Mus musculus Microtubule nucleation factor SSNA1 (Ssna1) [Q9JJ94]

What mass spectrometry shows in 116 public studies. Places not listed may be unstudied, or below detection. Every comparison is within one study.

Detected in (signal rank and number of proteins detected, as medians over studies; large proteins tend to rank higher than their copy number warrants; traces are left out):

* round spermatids; #660 of 6100 (2 studies, 490 to 830)
* Hoxb8 progenitor cells; #1700 of 4800 (1 study)
* sperm; #1600 of 4200 (3 studies, 1300 to 3100)
* spermatocytes; #2200 of 7000 (1 study)
* testis; #2100 of 5900 (7 studies, 860 to 4000)
* neuroblastoma tumor; #2500 of 8200 (2 studies, 1600 to 3400)
* renal proximal tubule cells; #1300 of 2000 (1 study)
* blood progenitor cells; #2700 of 8300 (1 study)
* reticulocytes; #1300 of 2000 (1 study)
* morula; #1800 of 3300 (1 study)
* T cells; #2900 of 7400 (1 study)
* peritoneal macrophages; #2800 of 6800 (1 study)
* small cell lung cancer cells; #2600 of 5700 (1 study)
* muscle satellite cells; #1800 of 2700 (1 study)
* Hoxb8-derived neutrophils; #2200 of 3900 (1 study)
* pluripotent stem cells; #3000 of 7000 (1 study)
* bone marrow; #3100 of 7600 (2 studies, 3000 to 3300)
* spleen; #3100 of 7500 (5 studies, 1500 to 4800)
* fetal liver HSPCs; #2300 of 3800 (1 study)
* spermatogonia; #3300 of 7300 (1 study)
* pancreatic epithelial cells; #2800 of 5400 (1 study)
* thymus; #3400 of 7800 (3 studies, 2100 to 3700)
* cytotoxic T cells; #3200 of 6600 (3 studies, 2800 to 4700)
* preMegE bone marrow progenitors; #2500 of 4200 (1 study)
* embryonic cerebral cortex; #3100 of 6200 (2 studies, 2400 to 3800)
* femur; #3100 of 6200 (1 study)
* hematopoietic progenitor cells; #3200 of 6600 (1 study)
* CD4+ T cells; #3500 of 7100 (3 studies, 2200 to 5000)
* preCFU-E bone marrow progenitors; #2700 of 4400 (1 study)
* CD8+ T cells; #3500 of 6900 (6 studies, 1400 to 4900)
* pancreatic cancer organoids; #3000 of 5100 (1 study)
* embryonic fibroblasts; #3600 of 6800 (8 studies, middle half 3300 to 4200)
* embryonic stem cells; #3200 of 5400 (10 studies, middle half 2700 to 3900)
* bone marrow pro/pre-B cells; #2800 of 4200 (1 study)
* immortalized bone marrow-derived macrophages; #2900 of 4400 (1 study)
* mast cells; #3600 of 6600 (1 study)
* bone marrow monocytes; #2800 of 4100 (1 study)
* Th2 cells; #3800 of 7200 (2 studies, 3100 to 4500)
* B cells; #3500 of 6000 (1 study)
* cortical neurons; #3900 of 7000 (2 studies, 3500 to 4200)
* bone marrow-derived macrophages; #3900 of 7100 (4 studies, 3100 to 4700)
* pelvis; #3600 of 6100 (1 study)
* embryo; #3500 of 5400 (2 studies, 3000 to 3900)
* forearm bone; #3800 of 6400 (1 study)
* MIN6 cells; #4400 of 8300 (1 study)
* embryo head; #4100 of 7400 (1 study)
* mIMCD3 cells; #3600 of 5400 (1 study)
* BV-2 cells; #4100 of 7100 (2 studies)
* NIH-3T3 cells; #4100 of 6800 (1 study)
* neocortex; #3600 of 5100 (1 study)
* ovary; #4500 of 7900 (1 study)
* glomerulus; #4100 of 6300 (1 study)
* hepatocytes; #4000 of 5800 (2 studies, 2700 to 5200)
* B16-F10 cells; #4600 of 7400 (1 study)
* fibroblasts; #4800 of 7900 (1 study)
* Hepa 1-6 cells; #4800 of 7800 (1 study)
* posterior presomitic mesoderm; #4800 of 7800 (1 study)
* ML-1 cells; #4700 of 7100 (1 study)
* anterior presomitic mesoderm; #4900 of 7800 (1 study)
* somites; #4900 of 7800 (1 study)
* liver; #5500 of 8800 (2 studies, 4900 to 6100)

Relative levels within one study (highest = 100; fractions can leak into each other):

* BV-2 cells 100, cultured microglia 16, microglia 7
* fractions of neural stem cells: cytosol 100, whole 68, nucleus 19

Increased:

* LPS and IL-4 (24 h) vs naive, in CD19+ B cells sorted from lymph nodes of adult C57BL/6 mice: 1.9-fold (n=3)
* anti-CD40 + IL-4 (40 h) vs naive, in B cells purified from lymph nodes of adult C57BL/6 mice: 1.7-fold (n=3)
* anti-IgM (40 h) vs naive, in B cells purified from lymph nodes of adult C57BL/6 mice: 2.5-fold (n=3)
* anti-IgM + anti-CD40 (40 h) vs naive, in B cells purified from lymph nodes of adult C57BL/6 mice: 2.3-fold (n=3)
* anti-IgM + anti-CD40 + IL-4 (40 h) vs naive, in B cells purified from lymph nodes of adult C57BL/6 mice: 2.6-fold (n=3)
* anti-IgM + IL-4 (40 h) vs naive, in B cells purified from lymph nodes of adult C57BL/6 mice: 2.2-fold (n=3)
* CD3/CD28 stimulation for 48 h vs not stimulated, Foxk1 knockout, in CD8+ T cells from wild-type mice: 1.9-fold (n=4)
* 48 h vs 0 h, in mouse embryonic stem cell-derived gastruloids: 1.6-fold (n=3)
* 6-AN/Cys@ZIF-8 (24 h) vs untreated, in mouse Hepa1-6 hepatoma cells: 1.8-fold (n=4)
* CDAHFD vs regular chow, in liver of mice: 2.1-fold (n=6)
* low arginine vs normal arginine medium, both with DMSO, in mouse MBEC4 brain microvascular endothelial cells: 1.8-fold (n=3)
* low arginine vs normal arginine medium, both with GCN2iB, in mouse MBEC4 brain microvascular endothelial cells: 1.5-fold (n=3)
* postnatal day 15 vs day 10, in oocytes isolated from mouse ovaries: quantified only in P15 (n=6)
* postnatal day 21 vs day 15, in oocytes isolated from mouse ovaries: 3.8-fold (n=6)
* Psmb7 knockout vs ROSA control knockout, both stimulated with LPS, in RAW264.7-Dox-Cas9 mouse macrophage cells with Cas9 induced by doxycycline: 1.8-fold (n=3)
* early pachytene vs zygotene spermatocytes, in sorted male germ cells from mouse testis: 1.6-fold (n=3)

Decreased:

* Myc knockout vs control, in splenic follicular B cells from mice, sorted and activated in culture with anti-IgM and IL-4 for 24 h: 2.6-fold (n=3)
* MYCi361 vs untreated, both activated, in primary B cells from mouse lymph nodes: 1.6-fold (n=3)
* activated vs naive, in primary B cells from mouse lymph nodes: 1.7-fold (n=3)
* TLR9 ligand added vs none, in wild-type B cells stimulated with anti-IgM and anti-CD40, in splenic CD23+ B cells from mice, purified and stimulated in vitro: 1.4-fold (n=4)
* TLR9 ligand added vs none, in Rock1 knockout B cells stimulated with anti-IgM and anti-CD40, in splenic CD23+ B cells from mice, purified and stimulated in vitro: 1.4-fold (n=4)
* anti-CD40 (40 h) vs naive, in B cells purified from lymph nodes of adult C57BL/6 mice: 12-fold (n=3)
* Zbed6 knockout vs wild type, in C2C12 mouse myoblast cells: 2-fold
* CD3/CD28 activation for 24 h vs non-stimulated, empty vector, in primary CD4+ T cells from mice transduced with an empty vector: 2-fold (n=4)
* CD3/CD28 activation for 48 h vs non-stimulated, empty vector, in primary CD4+ T cells from mice transduced with an empty vector: 1.9-fold (n=4)
* Usp30 knockout vs wild type, IL-2 maintained, in in vitro activated cytotoxic T lymphocytes from mouse, maintained in IL-2: 1.7-fold (n=4)
* Usp30 knockout vs wild type, both restimulated with anti-CD3 for 4.5 h, in in vitro activated cytotoxic T lymphocytes from mouse, maintained in IL-2: 1.6-fold (n=4)
* Usp30 knockout vs wild type, both restimulated with anti-CD3 for 4.5 h plus cycloheximide, in in vitro activated cytotoxic T lymphocytes from mouse, maintained in IL-2: 1.7-fold (n=4)
* 48 h of epiblast-like cell induction vs untreated, in mouse embryonic stem cells (E14TG2a) differentiated towards epiblast-like cells: 1.8-fold (n=4)
* 72 h of epiblast-like cell induction vs untreated, in mouse embryonic stem cells (E14TG2a) differentiated towards epiblast-like cells: 1.9-fold (n=4)
* epiblast-like stem cells (72 h) vs 2iL ground state, in mouse E14Tg2a embryonic stem cells: quantified only in 2iL ground state (n=3)
* 2iL to serum/LIF for 1 day vs 2iL, in mouse E14Tg2a embryonic stem cells: quantified only in 2iL ground state (n=3)
* 2iL to serum/LIF for 3 days vs 2iL, in mouse E14Tg2a embryonic stem cells: quantified only in 2iL ground state (n=3)
* 2iL to serum/LIF for 7 days vs 2iL, in mouse E14Tg2a embryonic stem cells: 1.7-fold (n=3)
* mTOR inhibitor (24 h) vs untreated, in mouse E14 embryonic stem cells: 2.1-fold (n=3)
* Mycobacterium tuberculosis infection (MOI 5, 24 h) vs uninfected, in J774.2 mouse macrophage cells: 1.9-fold (n=3)
* Neisseria OMVs (50 µg/mL, 24 h) vs PBS, in mouse macrophages in culture: 1.9-fold (n=3)
* poly(I:C) (10 µg/ml, 24 h) vs untrained, in macrophages differentiated in culture from mouse Hoxb8 progenitors with M-CSF: 2.5-fold (n=4)
* IgE, IL-4 and IL-33 vs untreated, in cultured primary mouse mast cells: 1.5-fold (n=4)
* tirapazamine-resistant subline (kept in 5 µM tirapazamine) vs parental line, in mouse MH22a hepatoma cells: 1.8-fold (n=3)
* CpG vs mock, in MutuDC dendritic cell line from mouse: 2-fold (n=3)
* E15.5 vs E14, in neocortex lysate of CD-1 mice: 1.7-fold (n=3)
* LPS vs untreated, in ROSA control knockout cells, in RAW264.7-Dox-Cas9 mouse macrophage cells with Cas9 induced by doxycycline: 2.5-fold (n=3)
* Maea conditional knockout (Vav1-Cre) vs wild type, in sorted blood reticulocytes of mice: 2.1-fold (n=2)
* dietary restriction vs ad libitum feeding, in small intestinal crypts of young mice: 3.7-fold (n=4)
* 4 weeks vs 1 week of age, in spleen of C57BL/6J mice: 2.1-fold (n=10)
* 8 weeks vs 4 weeks of age, in spleen of C57BL/6J mice: 2.3-fold (n=10)
* hypoxia vs normoxia, wild type, in murine T cells: 2.8-fold (n=4)
* NHWD870 (4 mg/kg, 3 weeks) vs untreated, in testis of six-week-old male C57 mice: 1.4-fold (n=3)

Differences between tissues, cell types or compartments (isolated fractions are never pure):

* nucleus vs whole cell input, in mouse neural stem cells: 3.6-fold lower (n=4)
* nucleus vs cytosol, in mouse neural stem cells: 5.5-fold lower (n=4)
* thymus vs spleen, in Mus musculus: 5.3-fold higher (n=3)